Title: Cdk14 – Cyclin-dependent kinase 14, Rattus norvegicus

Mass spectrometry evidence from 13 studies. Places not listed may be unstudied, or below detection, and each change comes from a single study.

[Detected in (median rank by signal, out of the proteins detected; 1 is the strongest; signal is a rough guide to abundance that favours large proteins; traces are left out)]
* medial prefrontal cortex [rank 2400 of 4500 (1 study)]
* spinal cord [rank 3000 of 6700 (2 studies, 1800 to 4100)]
* cerebral cortex [rank 2300 of 3900 (1 study)]
* frontal cortex [rank 2800 of 4800 (1 study)]
* nucleus accumbens [rank 3200 of 5900 (2 studies, 3200 to 3300)]
* hippocampus [rank 2900 of 4800 (5 studies, 2500 to 3200)]
* cerebellar white matter [rank 3000 of 4900 (1 study)]
* medial amygdala [rank 3100 of 4500 (1 study)]

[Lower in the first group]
* angiotumoroids of primary rat breast tumor cells co-cultured with adipose-derived microvascular fragments in low-attachment culture vs spheroids of rat adipose-derived microvascular fragments grown in low-attachment culture; angiotumoroid (tumor cells plus microvascular fragments) vs microvascular fragment spheroid: 2.9× (n=4)